== Rattus norvegicus Itprid2, ITPR interacting domain containing 2 [D3ZLC3] ==

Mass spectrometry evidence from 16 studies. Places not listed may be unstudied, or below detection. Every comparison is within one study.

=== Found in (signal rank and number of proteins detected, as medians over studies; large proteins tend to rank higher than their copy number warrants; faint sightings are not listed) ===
  spinal cord [no. 2500 of 6700 (2 studies, 2100 to 2800)]
  bone marrow mesenchymal stromal cells [no. 2700 of 7300 (1 study)]
  submandibular gland [no. 2200 of 4700 (1 study)]
  cerebellar white matter [no. 2400 of 4900 (1 study)]
  trigeminal ganglion [no. 2500 of 4800 (1 study)]
  kidney [no. 3200 of 7300 (3 studies, 3100 to 4500)]
  cerebellum molecular layer [no. 3000 of 5100 (1 study)]
  kidney tubules [no. 3400 of 5900 (1 study)]
  glomerulus [no. 3400 of 6200 (1 study)]
  neurointermediate lobe of pituitary [no. 4500 of 7000 (1 study)]
  INS-1E cells [no. 7100 of 10000 (1 study)]

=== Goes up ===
  hippocampus of 8.5-month-old male rats; NHE6 knockout vs wild type: 1.5-fold (n=7)

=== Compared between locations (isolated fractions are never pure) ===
  Rattus norvegicus INS-1E cells; nucleus vs total lysate: 3.4-fold higher (n=3)

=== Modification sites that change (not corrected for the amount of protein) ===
  S151 phosphorylation (D3ZLC3): kidney of Wistar rats; cyclosporine A (3 weeks) vs saline vehicle: 1.8-fold lower (n=4)
  S268 phosphorylation (D3ZLC3): differentiated rat L6 myotubes; aripiprazole vs untreated: 2.7-fold lower (n=4)
  S271 phosphorylation (D3ZLC3): differentiated rat L6 myotubes; aripiprazole vs untreated: 2.2-fold lower (n=4)
  S274 phosphorylation (D3ZLC3): differentiated rat L6 myotubes; aripiprazole vs untreated: 2.6-fold lower (n=4)
  S326 and/or S330 phosphorylation (D3ZLC3): differentiated rat L6 myotubes; aripiprazole vs untreated: 3.6-fold lower (n=4)
  S326 and/or S330 phosphorylation (D3ZLC3): differentiated rat L6 myotubes; AICAR and A-769662 vs untreated: 1.9-fold lower (n=3)
  S326 and/or S330 phosphorylation (D3ZLC3): differentiated rat L6 myotubes; thapsigargin vs untreated: 2.2-fold lower (n=4)
  S668 phosphorylation (D3ZLC3): rat cardiac cells in an in vitro model of myocardial hypertrophy and fibrosis; myocardial hypertrophy and fibrosis model vs control: 2.1-fold lower (n=3)
  S738 phosphorylation (D3ZLC3): differentiated rat L6 myotubes; aripiprazole vs untreated: 3.4-fold lower (n=4)
  S740 phosphorylation (D3ZLC3): differentiated rat L6 myotubes; aripiprazole vs untreated: 3.3-fold lower (n=4)
  S740 phosphorylation (D3ZLC3): differentiated rat L6 myotubes; hyperosmotic stress vs untreated: 2.2-fold lower (n=3)
  S90 phosphorylation (D3ZLC3): rat cardiac cells in an in vitro model of myocardial hypertrophy and fibrosis; myocardial hypertrophy and fibrosis model vs control: 2.5-fold lower (n=3)
  S90 phosphorylation (D3ZLC3): differentiated rat L6 myotubes; DNP vs untreated: 3.3-fold lower (n=4)
  S90 phosphorylation (D3ZLC3): differentiated rat L6 myotubes; thapsigargin vs untreated: 2.8-fold lower (n=4)